**Homo sapiens SLC36A4 – Neutral amino acid uniporter 4**

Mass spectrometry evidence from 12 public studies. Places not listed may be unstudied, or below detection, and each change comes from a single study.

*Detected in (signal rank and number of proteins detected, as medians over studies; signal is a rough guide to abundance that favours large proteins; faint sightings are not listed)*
- OCI-AML2 cells; no. 1300 of 2700 (1 study)
- NCI-H660 cells; no. 3300 of 9500 (1 study)

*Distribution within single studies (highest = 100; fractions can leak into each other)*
- MDA-MB-231 cells 100, BT-549 cells 85, HCC2157 cells 76, MDA-MB-468 cells 57, down to SUM185PE cells 33

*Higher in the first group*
- narciclasine (24 h) vs DMSO [human HMC3 microglial cells]: 2.8x (n=3)
- 10 mM FAC vs untreated [human Huh7 hepatoma cells]: 1.6x (n=4)
- 10 mM FAC with copper vs untreated [human Huh7 hepatoma cells]: 2.4x (n=4)
- 10 mM FAC with copper vs 10 mM FAC alone [human Huh7 hepatoma cells]: 1.5x (n=4)
- Inflachromene (5 days) vs untreated [proliferative early-passage human IMR90 lung fibroblasts]: 1.6x (n=3)
- day 17 of differentiation vs day 0 [human induced pluripotent stem cells differentiated into keratinocytes in culture]: 2x (n=5)
- day 3 of neuronal differentiation vs undifferentiated iPSCs [human KOLF2.1J iPSCs differentiated into neurons in culture]: 2.2x (n=5)
- day 7 of neuronal differentiation vs undifferentiated iPSCs [human KOLF2.1J iPSCs differentiated into neurons in culture]: 4.9x (n=5)
- day 10 of neuronal differentiation vs undifferentiated iPSCs [human KOLF2.1J iPSCs differentiated into neurons in culture]: 4.3x (n=5)
- day 14 of neuronal differentiation vs undifferentiated iPSCs [human KOLF2.1J iPSCs differentiated into neurons in culture]: 5.5x (n=5); this study has 2 more such comparisons
- large cell neuroendocrine carcinoma vs adenocarcinoma [early-stage non-small cell lung cancer tumours]: 2.2x (n=10)

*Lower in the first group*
- serum starvation (0.01% FBS, 1 day) vs complete medium [proliferative early-passage human IMR90 lung fibroblasts]: 1.7x (n=3)
- IFN-γ (24 h) vs no IFN-γ, both with negative control siRNA [human NCI-H1944 lung adenocarcinoma cells]: 1.3x (n=3)
- Bardoxolone vs DMSO [human U2OS cells]: 1.8x (n=4)

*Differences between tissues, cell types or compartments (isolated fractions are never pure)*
- late vs early endosomes, infected without amphotericin B [Homo sapiens A549 cells]: 1.5x higher (n=3)